CCT5, Chaperonin containing TCP1 subunit 5 in Oryctolagus cuniculus [G1TMS5]

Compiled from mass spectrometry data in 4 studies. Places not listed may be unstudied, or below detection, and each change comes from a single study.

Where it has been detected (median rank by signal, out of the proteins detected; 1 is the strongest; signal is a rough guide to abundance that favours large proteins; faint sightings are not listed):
seminal plasma — no. 90 of 460 (1 study)
heart left ventricle — no. 300 of 4300 (1 study)
liver (Oryctolagus cuniculus with Rabbit haemorrhagic disease virus) — no. 620 of 1200 (1 study)
liver — no. 660 of 1100 (1 study)

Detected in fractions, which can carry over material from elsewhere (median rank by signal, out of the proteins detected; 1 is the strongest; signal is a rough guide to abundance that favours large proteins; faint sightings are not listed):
brain, extracellular vesicles — no. 30 of 1600 (1 study)
sperm, membranes — no. 82 of 680 (1 study)